Title: Mrfap1 MORF4 family-associated protein 1, Rattus norvegicus

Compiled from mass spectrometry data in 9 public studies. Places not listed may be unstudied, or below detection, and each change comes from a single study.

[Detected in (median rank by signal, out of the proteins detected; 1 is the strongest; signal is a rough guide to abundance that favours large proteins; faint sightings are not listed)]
INS-1 832/13 cells: rank 1600 of 3200 (1 study)
cardiomyocytes: rank 1800 of 4000 (1 study)
INS-1 cells: rank 2200 of 5000 (1 study)
oligodendrocyte precursor cells: rank 2100 of 3400 (1 study)
astrocytes: rank 2200 of 3700 (1 study)
kidney: rank 4100 of 7600 (2 studies, 3700 to 4600)

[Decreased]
thapsigargin 200 nM (4 h) vs untreated — rat INS-1E insulinoma cells — 2.5× (n=2)
thapsigargin 200 nM (16 h) vs untreated — rat INS-1E insulinoma cells — 1.9× (n=2)
thapsigargin 200 nM (24 h) vs untreated — rat INS-1E insulinoma cells — 1.5× (n=2)
3D spheroid culture vs 2D monolayer culture — primary cells from DMBA-induced mammary tumours of female Wistar rats, expanded in culture — 1.6× (n=5)